Title: Tc00.1047053509153.90 – Bifunctional dihydrofolate reductase-thymidylate synthase, Trypanosoma cruzi

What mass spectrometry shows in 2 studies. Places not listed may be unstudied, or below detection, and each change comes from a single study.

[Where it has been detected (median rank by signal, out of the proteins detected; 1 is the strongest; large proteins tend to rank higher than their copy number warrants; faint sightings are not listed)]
* epimastigotes — no. 460 of 7500 (1 study)
* cultured cells — no. 260 of 1900 (1 study)
* amastigotes — no. 770 of 4700 (1 study)
* trypomastigotes — no. 660 of 3400 (1 study)
* cultured cells — no. 590 of 1900 (1 study)